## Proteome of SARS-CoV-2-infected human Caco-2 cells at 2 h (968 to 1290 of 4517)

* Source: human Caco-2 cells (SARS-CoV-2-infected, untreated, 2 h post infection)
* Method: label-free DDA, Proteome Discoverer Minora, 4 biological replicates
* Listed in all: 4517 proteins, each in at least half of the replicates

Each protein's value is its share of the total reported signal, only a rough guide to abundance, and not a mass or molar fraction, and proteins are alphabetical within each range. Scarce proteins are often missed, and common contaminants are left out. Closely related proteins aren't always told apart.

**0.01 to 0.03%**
* AAMP (Angio-associated migratory cell protein) [Q13685]
* AASS (Alpha-aminoadipic semialdehyde synthase, mitochondrial) [Q9UDR5]
* ABHD10 (Palmitoyl-protein thioesterase ABHD10, mitochondrial) [Q9NUJ1]
* ACAD9 (Complex I assembly factor ACAD9, mitochondrial) [Q9H845]
* ACTR1A (Alpha-centractin) [P61163]
* ADD1 (Alpha-adducin) [P35611]
* ADRM1 (Proteasomal ubiquitin receptor ADRM1) [Q16186]
* ADSL (Adenylosuccinate lyase) [P30566]
* AGL (Glycogen debranching enzyme) [P35573]
* AGMAT (Guanidino acid hydrolase, mitochondrial) [Q9BSE5]
* AKR1A1 (Aldo-keto reductase family 1 member A1) [P14550]
* ALDH5A1 (Succinate-semialdehyde dehydrogenase, mitochondrial) [P51649]
* AP1G1 (AP-1 complex subunit gamma-1) [O43747]
* AP1M1 (AP-1 complex subunit mu-1) [Q9BXS5]
* AP2B1 (AP-2 complex subunit beta) [P63010]
* APLP2 (Amyloid beta precursor like protein 2) [Q06481]
* APOE (Apolipoprotein E) [P02649]
* ARFGAP1 (ADP-ribosylation factor GTPase-activating protein 1) [Q8N6T3]
* ARHGAP1 (Rho GTPase-activating protein 1) [Q07960]
* ARPC3 (Actin-related protein 2/3 complex subunit 3) [O15145]
* ASL (Argininosuccinate lyase) [P04424]
* ATP2B1 (Plasma membrane calcium-transporting ATPase 1) [P20020]
* ATP5ME (ATP synthase F(0) complex subunit e, mitochondrial) [P56385]
* ATP5MG (ATP synthase F(0) complex subunit g, mitochondrial) [O75964]
* ATP5PF (ATP synthase peripheral stalk subunit F6, mitochondrial) [P18859]
* ATXN10 (Ataxin-10) [Q9UBB4]
* BOP1 (Ribosome biogenesis protein BOP1) [Q14137]
* BSG (Basigin) [P35613]
* CALU (Calumenin) [O43852]
* CAPZA1 (F-actin-capping protein subunit alpha-1) [P52907]
* CARS1 (Cysteine--tRNA ligase, cytoplasmic) [P49589]
* CASK (Peripheral plasma membrane protein CASK) [O14936]
* CCDC47 (PAT complex subunit CCDC47) [Q96A33]
* CCDC6 (Coiled-coil domain-containing protein 6) [Q16204]
* CD9 (CD9 antigen) [P21926]
* CDC37 (Hsp90 co-chaperone Cdc37) [Q16543]
* CHERP (Calcium homeostasis endoplasmic reticulum protein) [Q8IWX8]
* CIAPIN1 (Anamorsin) [Q6FI81]
* CIRBP (Cold-inducible RNA-binding protein) [Q14011]
* CLIC4 (Chloride intracellular channel protein 4) [Q9Y696]
* CLNS1A (Methylosome subunit pICln) [P54105]
* CLPX (ATP-dependent clpX-like chaperone, mitochondrial) [O76031]
* CMPK1 (UMP-CMP kinase) [P30085]
* CNN3 (Calponin-3) [Q15417]
* CNOT1 (CCR4-NOT transcription complex subunit 1) [A5YKK6]
* COPS2 (COP9 signalosome complex subunit 2) [P61201]
* COPS4 (COP9 signalosome complex subunit 4) [Q9BT78]
* COPZ1 (Coatomer subunit zeta-1) [P61923]
* COX6B1 (Cytochrome c oxidase subunit 6B1) [P14854]
* COX6C (Cytochrome c oxidase subunit 6C) [P09669]
* CPNE3 (Copine-3) [O75131]
* CPSF6 (Cleavage and polyadenylation specificity factor subunit 6) [Q16630]
* CPSF7 (Cleavage and polyadenylation specificity factor subunit 7) [Q8N684]
* CPT2 (Carnitine O-palmitoyltransferase 2, mitochondrial) [P23786]
* CRABP1 (Cellular retinoic acid-binding protein 1) [P29762]
* CRK (Adapter molecule crk) [P46108]
* CRKL (Crk-like protein) [P46109]
* CSNK1A1 (Casein kinase I isoform alpha) [P48729]
* CSTF1 (Cleavage stimulation factor subunit 1) [Q05048]
* CSTF3 (Cleavage stimulation factor subunit 3) [Q12996]
* CTNNBL1 (Beta-catenin-like protein 1) [Q8WYA6]
* CUL5 (Cullin-5) [Q93034]
* CYC1 (Cytochrome c1, heme protein, mitochondrial) [P08574]
* CYFIP1 (Cytoplasmic FMR1-interacting protein 1) [Q7L576]
* CYP51A1 (Lanosterol 14-alpha demethylase) [Q16850]
* DAB2 (Disabled homolog 2) [P98082]
* DAP3 (Small ribosomal subunit protein mS29) [P51398]
* DCTPP1 (dCTP pyrophosphatase 1) [Q9H773]
* DCXR (L-xylulose reductase) [Q7Z4W1]
* DDAH1 (N(G),N(G)-dimethylarginine dimethylaminohydrolase 1) [O94760]
* DDX10 (Probable ATP-dependent RNA helicase DDX10) [Q13206]
* DDX47 (Probable ATP-dependent RNA helicase DDX47) [Q9H0S4]
* DFFA (DNA fragmentation factor subunit alpha) [O00273]
* DHCR24 (Delta(24)-sterol reductase) [Q15392]
* DHFR (Dihydrofolate reductase) [P00374]
* DIS3 (Exosome complex exonuclease RRP44) [Q9Y2L1]
* DNAAF5 (Dynein axonemal assembly factor 5) [Q86Y56]
* DNAJA2 (DnaJ homolog subfamily A member 2) [O60884]
* DNAJB11 (DnaJ homolog subfamily B member 11) [Q9UBS4]
* DNMT1 (DNA (cytosine-5)-methyltransferase 1) [P26358]
* DSG2 (Desmoglein-2) [Q14126]
* DTYMK (Thymidylate kinase) [P23919]
* DUSP3 (Dual specificity protein phosphatase 3) [P51452]
* DUT (Deoxyuridine 5'-triphosphate nucleotidohydrolase, mitochondrial) [P33316]
* DYNC1I2 (Cytoplasmic dynein 1 intermediate chain 2) [Q13409]
* ECI1 (Enoyl-CoA delta isomerase 1, mitochondrial) [P42126]
* EDC4 (Enhancer of mRNA-decapping protein 4) [Q6P2E9]
* EHD4 (EH domain-containing protein 4) [Q9H223]
* EHHADH (Peroxisomal bifunctional enzyme) [Q08426]
* EIF2AK2 (Interferon-induced, double-stranded RNA-activated protein kinase) [P19525]
* EIF4E (Eukaryotic translation initiation factor 4E) [P06730]
* ELOB (Elongin-B) [Q15370]
* EPS8L2 (Epidermal growth factor receptor kinase substrate 8-like protein 2) [Q9H6S3]
* ERGIC1 (Endoplasmic reticulum-Golgi intermediate compartment protein 1) [Q969X5]
* FAM136A (Protein FAM136A) [Q96C01]
* FAM50A (Protein FAM50A) [Q14320]
* FAM98B (Protein FAM98B) [Q52LJ0]
* FBXO2 (F-box only protein 2) [Q9UK22]
* FDXR (NADPH:adrenodoxin oxidoreductase, mitochondrial) [P22570]
* FKBP11 (Peptidyl-prolyl cis-trans isomerase FKBP11) [Q9NYL4]
* FN1 (Fibronectin) [P02751]
* FTSJ3 (pre-rRNA 2'-O-ribose RNA methyltransferase FTSJ3) [Q8IY81]
* FXR1 (RNA-binding protein FXR1) [P51114]
* GALK1 (Galactokinase) [P51570]
* GALM (Galactose mutarotase) [Q96C23]
* GET3 (ATPase GET3) [O43681]
* GNAS (Guanine nucleotide-binding protein G(s) subunit alpha isoforms XLas) [Q5JWF2]
* GORASP2 (Golgi reassembly-stacking protein 2) [Q9H8Y8]
* GRB2 (Growth factor receptor-bound protein 2) [P62993]
* GRHPR (Glyoxylate reductase/hydroxypyruvate reductase) [Q9UBQ7]
* HADH (Hydroxyacyl-coenzyme A dehydrogenase, mitochondrial) [Q16836]
* HDHD3 (Haloacid dehalogenase-like hydrolase domain-containing protein 3) [Q9BSH5]
* HDHD5 (Haloacid dehalogenase-like hydrolase domain-containing 5) [Q9BXW7]
* HELLS (Lymphoid-specific helicase) [Q9NRZ9]
* HK2 (Hexokinase-2) [P52789]
* HMBS (Porphobilinogen deaminase) [P08397]
* HMGB3 (High mobility group protein B3) [O15347]
* HPRT1 (Hypoxanthine-guanine phosphoribosyltransferase) [P00492]
* HSPA4L (Heat shock 70 kDa protein 4L) [O95757]
* HTATIP2 (Protein HTATIP2) [Q9BUP3]
* IDH2 (Isocitrate dehydrogenase [NADP], mitochondrial) [P48735]
* IDH3B (Isocitrate dehydrogenase [NAD] subunit beta, mitochondrial) [O43837]
* IDI1 (Isopentenyl-diphosphate Delta-isomerase 1) [Q13907]
* IK (Protein Red) [Q13123]
* IQGAP2 (Ras GTPase-activating-like protein IQGAP2) [Q13576]
* ISOC1 (Isochorismatase domain-containing protein 1) [Q96CN7]
* IST1 (IST1 homolog) [P53990]
* JPT1 (Jupiter microtubule associated homolog 1) [Q9UK76]
* JPT2 (Jupiter microtubule associated homolog 2) [Q9H910]
* KPNA3 (Importin subunit alpha-4) [O00505]
* KTN1 (Kinectin) [Q86UP2]
* LACTB2 (Endoribonuclease LACTB2) [Q53H82]
* LAMA5 (Laminin subunit alpha-5) [O15230]
* LAMP1 (Lysosome-associated membrane glycoprotein 1) [P11279]
* LBR (Delta(14)-sterol reductase LBR) [Q14739]
* LMAN1 (Protein ERGIC-53) [P49257]
* LPP (Lipoma-preferred partner) [Q93052]
* LRBA (Lipopolysaccharide-responsive and beige-like anchor protein) [P50851]
* LRPAP1 (Alpha-2-macroglobulin receptor-associated protein) [P30533]
* LSM14B (Protein LSM14 homolog B) [Q9BX40]
* LUC7L3 (Luc7-like protein 3) [O95232]
* MARCKSL1 (MARCKS-related protein) [P49006]
* MAVS (Mitochondrial antiviral-signaling protein) [Q7Z434]
* MCTS1 (Malignant T-cell-amplified sequence 1) [Q9ULC4]
* METAP1 (Methionine aminopeptidase 1) [P53582]
* MISP (Mitotic interactor and substrate of PLK1) [Q8IVT2]
* MIX23 (Protein MIX23) [Q4VC31]
* MLEC (Malectin) [Q14165]
* MOB1B (MOB kinase activator 1B) [Q7L9L4]
* MRPL1 (Large ribosomal subunit protein uL1m) [Q9BYD6]
* MRPL11 (Large ribosomal subunit protein uL11m) [Q9Y3B7]
* MRPL37 (Large ribosomal subunit protein mL37) [Q9BZE1]
* MRPL39 (Large ribosomal subunit protein mL39) [Q9NYK5]
* MRPS22 (Small ribosomal subunit protein mS22) [P82650]
* MRPS23 (Small ribosomal subunit protein mS23) [Q9Y3D9]
* MRPS27 (Small ribosomal subunit protein mS27) [Q92552]
* MRPS7 (Small ribosomal subunit protein uS7m) [Q9Y2R9]
* MRTO4 (mRNA turnover protein 4 homolog) [Q9UKD2]
* MTA2 (Metastasis-associated protein MTA2) [O94776]
* MTHFD2 (Bifunctional methylenetetrahydrofolate dehydrogenase/cyclohydrolase, mitochondrial) [P13995]
* MTUS1 (Microtubule-associated tumor suppressor 1) [Q9ULD2]
* MYDGF (Myeloid-derived growth factor) [Q969H8]
* MYG1 (MYG1 exonuclease) [Q9HB07]
* MYH14 (Myosin-14) [Q7Z406]
* NAA50 (N-alpha-acetyltransferase 50) [Q9GZZ1]
* NCAPG (Condensin complex subunit 3) [Q9BPX3]
* NCAPH (Condensin complex subunit 2) [Q15003]
* NCLN (BOS complex subunit NCLN) [Q969V3]
* NDUFA9 (NADH dehydrogenase [ubiquinone] 1 alpha subcomplex subunit 9, mitochondrial) [Q16795]
* NDUFS2 (NADH dehydrogenase [ubiquinone] iron-sulfur protein 2, mitochondrial) [O75306]
* NDUFV1 (NADH dehydrogenase [ubiquinone] flavoprotein 1, mitochondrial) [P49821]
* NELFA (Negative elongation factor A) [Q9H3P2]
* NEU1 (Sialidase-1) [Q99519]
* NIPSNAP1 (Protein NipSnap homolog 1) [Q9BPW8]
* NMT1 (Glycylpeptide N-tetradecanoyltransferase 1) [P30419]
* NOC2L (Nucleolar complex protein 2 homolog) [Q9Y3T9]
* NPC2 (NPC intracellular cholesterol transporter 2) [P61916]
* NSDHL (Sterol-4-alpha-carboxylate 3-dehydrogenase, decarboxylating) [Q15738]
* NUCB1 (Nucleobindin-1) [Q02818]
* NUDT5 (ADP-sugar pyrophosphatase) [Q9UKK9]
* NUP133 (Nuclear pore complex protein Nup133) [Q8WUM0]
* NUP188 (Nucleoporin NUP188) [Q5SRE5]
* NUP205 (Nuclear pore complex protein Nup205) [Q92621]
* NUP214 (Nuclear pore complex protein Nup214) [P35658]
* NUTF2 (Nuclear transport factor 2) [P61970]
* NXN (Nucleoredoxin) [Q6DKJ4]
* OGDH (2-oxoglutarate dehydrogenase complex component E1) [Q02218]
* OSBP (Oxysterol-binding protein 1) [P22059]
* P4HA1 (Prolyl 4-hydroxylase subunit alpha-1) [P13674]
* PABPC4 (Polyadenylate-binding protein 4) [Q13310]
* PAFAH1B2 (Platelet-activating factor acetylhydrolase IB subunit alpha2) [P68402]
* PAFAH1B3 (Platelet-activating factor acetylhydrolase IB subunit alpha1) [Q15102]
* PCCB (Propionyl-CoA carboxylase beta chain, mitochondrial) [P05166]
* PCNP (PEST proteolytic signal-containing nuclear protein) [Q8WW12]
* PDAP1 (28 kDa heat- and acid-stable phosphoprotein) [Q13442]
* PDCD6 (Programmed cell death protein 6) [O75340]
* PDE12 (2',5'-phosphodiesterase 12) [Q6L8Q7]
* PDHX (Pyruvate dehydrogenase protein X component, mitochondrial) [O00330]
* PDS5A (Sister chromatid cohesion protein PDS5 homolog A) [Q29RF7]
* PELP1 (Proline-, glutamic acid- and leucine-rich protein 1) [Q8IZL8]
* PEPD (Xaa-Pro dipeptidase) [P12955]
* PFDN2 (Prefoldin subunit 2) [Q9UHV9]
* PFDN5 (Prefoldin subunit 5) [Q99471]
* PGLS (6-phosphogluconolactonase) [O95336]
* PGM3 (Phosphoacetylglucosamine mutase) [O95394]
* PITPNA (Phosphatidylinositol transfer protein alpha isoform) [Q00169]
* PLPBP (Pyridoxal phosphate homeostasis protein) [O94903]
* PLS1 (Plastin-1) [Q14651]
* PLXNB2 (Plexin-B2) [O15031]
* PMPCA (Mitochondrial-processing peptidase subunit alpha) [Q10713]
* PNP (Purine nucleoside phosphorylase) [P00491]
* POFUT1 (GDP-fucose protein O-fucosyltransferase 1) [Q9H488]
* PPA2 (Inorganic pyrophosphatase 2, mitochondrial) [Q9H2U2]
* PPAT (Amidophosphoribosyltransferase) [Q06203]
* PPIF (Peptidyl-prolyl cis-trans isomerase F, mitochondrial) [P30405]
* PPL (Periplakin) [O60437]
* PPP2R2A (Serine/threonine-protein phosphatase 2A 55 kDa regulatory subunit B alpha isoform) [P63151]
* PRKAR2A (cAMP-dependent protein kinase type II-alpha regulatory subunit) [P13861]
* PROM1 (Prominin-1) [O43490]
* PRPF4 (U4/U6 small nuclear ribonucleoprotein Prp4) [O43172]
* PRRC1 (Protein PRRC1) [Q96M27]
* PSAP (Prosaposin) [P07602]
* PSMB2 (Proteasome subunit beta type-2) [P49721]
* PSMD14 (26S proteasome non-ATPase regulatory subunit 14) [O00487]
* PTBP3 (Polypyrimidine tract-binding protein 3) [O95758]
* PTCD3 (Small ribosomal subunit protein mS39) [Q96EY7]
* PUM3 (Pumilio homolog 3) [Q15397]
* PYGB (Glycogen phosphorylase, brain form) [P11216]
* RAB2A (Ras-related protein Rab-2A) [P61019]
* RAB5C (Ras-related protein Rab-5C) [P51148]
* RAB6A (Ras-related protein Rab-6A) [P20340]
* RABL6 (Rab-like protein 6) [Q3YEC7]
* RBBP4 (Histone-binding protein RBBP4) [Q09028]
* RBM12 (RNA-binding protein 12) [Q9NTZ6]
* RBM8A (RNA-binding protein 8A) [Q9Y5S9]
* REEP5 (Receptor expression-enhancing protein 5) [Q00765]
* REEP6 (Receptor expression-enhancing protein 6) [Q96HR9]
* REXO2 (Oligoribonuclease, mitochondrial) [Q9Y3B8]
* RFC2 (Replication factor C subunit 2) [P35250]
* ROCK2 (Rho-associated protein kinase 2) [O75116]
* RPA2 (Replication protein A 32 kDa subunit) [P15927]
* RPS21 (Small ribosomal subunit protein eS21) [P63220]
* RPS29 (Small ribosomal subunit protein uS14) [P62273]
* RPS6KA3 (Ribosomal protein S6 kinase alpha-3) [P51812]
* RRP1B (Ribosomal RNA processing protein 1 homolog B) [Q14684]
* RRS1 (Ribosome biogenesis regulatory protein homolog) [Q15050]
* S100A11 (Protein S100-A11) [P31949]
* SAFB (Scaffold attachment factor B1) [Q15424]
* SAMM50 (Sorting and assembly machinery component 50 homolog) [Q9Y512]
* SAR1A (Small COPII coat GTPase SAR1A) [Q9NR31]
* SART1 (U4/U6.U5 tri-snRNP-associated protein 1) [O43290]
* SCFD1 (Sec1 family domain-containing protein 1) [Q8WVM8]
* SCP2 (Sterol carrier protein 2) [P22307]
* SDHB (Succinate dehydrogenase [ubiquinone] iron-sulfur subunit, mitochondrial) [P21912]
* SEC23IP (SEC23-interacting protein) [Q9Y6Y8]
* SEC24A (Protein transport protein Sec24A) [O95486]
* SEC24C (Protein transport protein Sec24C) [P53992]
* SEC63 (Translocation protein SEC63 homolog) [Q9UGP8]
* SEPTIN11 (Septin-11) [Q9NVA2]
* SFN (14-3-3 protein sigma) [P31947]
* SGPL1 (Sphingosine-1-phosphate lyase 1) [O95470]
* SHTN1 (Shootin-1) [A0MZ66]
* SLC25A11 (Mitochondrial 2-oxoglutarate/malate carrier protein) [Q02978]
* SMU1 (WD40 repeat-containing protein SMU1) [Q2TAY7]
* SNRNP40 (U5 small nuclear ribonucleoprotein 40 kDa protein) [Q96DI7]
* SNRPG (Small nuclear ribonucleoprotein G) [P62308]
* SNW1 (SNW domain-containing protein 1) [Q13573]
* SNX3 (Sorting nexin-3) [O60493]
* SNX5 (Sorting nexin-5) [Q9Y5X3]
* SNX6 (Sorting nexin-6) [Q9UNH7]
* SON (Protein SON) [P18583]
* SORD (Sorbitol dehydrogenase) [Q00796]
* SRM (Spermidine synthase) [P19623]
* SRP14 (Signal recognition particle 14 kDa protein) [P37108]
* SRSF10 (Serine/arginine-rich splicing factor 10) [O75494]
* SRSF5 (Serine/arginine-rich splicing factor 5) [Q13243]
* SSR1 (Translocon-associated protein subunit alpha) [P43307]
* STXBP2 (Syntaxin-binding protein 2) [Q15833]
* SUPT5H (Transcription elongation factor SPT5) [O00267]
* SUPT6H (Transcription elongation factor SPT6) [Q7KZ85]
* SURF4 (Surfeit locus protein 4) [O15260]
* SYAP1 (Synapse-associated protein 1) [Q96A49]
* TARDBP (TAR DNA-binding protein 43) [Q13148]
* TBRG4 (FAST kinase domain-containing protein 4) [Q969Z0]
* TES (Testin) [Q9UGI8]
* TEX10 (Testis-expressed protein 10) [Q9NXF1]
* THOP1 (Thimet oligopeptidase) [P52888]
* TIMM50 (Mitochondrial import inner membrane translocase subunit TIM50) [Q3ZCQ8]
* TIPRL (TIP41-like protein) [O75663]
* TM9SF3 (Transmembrane 9 superfamily member 3) [Q9HD45]
* TM9SF4 (Transmembrane 9 superfamily member 4) [Q92544]
* TMED9 (Transmembrane emp24 domain-containing protein 9) [Q9BVK6]
* TMEM33 (Transmembrane protein 33) [P57088]
* TOMM5 (Mitochondrial import receptor subunit TOM5 homolog) [Q8N4H5]
* TP53BP1 (TP53-binding protein 1) [Q12888]
* TRA2B (Transformer-2 protein homolog beta) [P62995]
* TRMT112 (Multifunctional methyltransferase subunit TRM112-like protein) [Q9UI30]
* TSR1 (Pre-rRNA-processing protein TSR1 homolog) [Q2NL82]
* TTC1 (Tetratricopeptide repeat protein 1) [Q99614]
* TUBA1C (Tubulin alpha-1C chain) [Q9BQE3]
* TUBG1 (Tubulin gamma-1 chain) [P23258]
* TWF1 (Twinfilin-1) [Q12792]
* TXNDC17 (Thioredoxin domain-containing protein 17) [Q9BRA2]
* TXNL1 (Thioredoxin-like protein 1) [O43396]
* U2SURP (U2 snRNP-associated SURP motif-containing protein) [O15042]
* UBA6 (Ubiquitin-like modifier-activating enzyme 6) [A0AVT1]
* UBAP2L (Ubiquitin-associated protein 2-like) [Q14157]
* UBE2M (NEDD8-conjugating enzyme Ubc12) [P61081]
* UBR4 (E3 ubiquitin-protein ligase UBR4) [Q5T4S7]
* UCHL3 (Ubiquitin carboxyl-terminal hydrolase isozyme L3) [P15374]
* UFM1 (Ubiquitin-fold modifier 1) [P61960]
* USP10 (Ubiquitin carboxyl-terminal hydrolase 10) [Q14694]
* VPS26A (Vacuolar protein sorting-associated protein 26A) [O75436]
* VRK1 (Serine/threonine-protein kinase VRK1) [Q99986]
* WARS1 (Tryptophan--tRNA ligase, cytoplasmic) [P23381]
* WBP11 (WW domain-binding protein 11) [Q9Y2W2]
* WDR12 (Ribosome biogenesis protein WDR12) [Q9GZL7]
* WDR3 (WD repeat-containing protein 3) [Q9UNX4]
* WDR55 (WD repeat-containing protein 55) [Q9H6Y2]
* XPO7 (Exportin-7) [Q9UIA9]
* YBX3 (Y-box-binding protein 3) [P16989]
* ZFR (Zinc finger RNA-binding protein) [Q96KR1]
* ZYX (Zyxin) [Q15942]